# Oryza sativa Os07g0510900 protein (Os07g0510900) [A0A0P0X6G8]

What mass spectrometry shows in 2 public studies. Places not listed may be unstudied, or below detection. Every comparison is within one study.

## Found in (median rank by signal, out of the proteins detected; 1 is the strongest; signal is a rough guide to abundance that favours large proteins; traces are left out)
* shoot [no. 1500 of 4300 (1 study)]
* shoot (Oryza sativa with Rhizoctonia solani) [no. 2000 of 4300 (1 study)]

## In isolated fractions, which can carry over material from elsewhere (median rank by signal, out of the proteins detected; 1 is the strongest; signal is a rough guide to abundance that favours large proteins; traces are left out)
* shoot, extracellular vesicles [no. 830 of 3900 (1 study)]

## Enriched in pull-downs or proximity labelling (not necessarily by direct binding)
* pull-down from GPX1-overexpressing line vs wild type — pull-downs from native extracts of 2-week-old rice seedlings — 3.1-fold (n=3)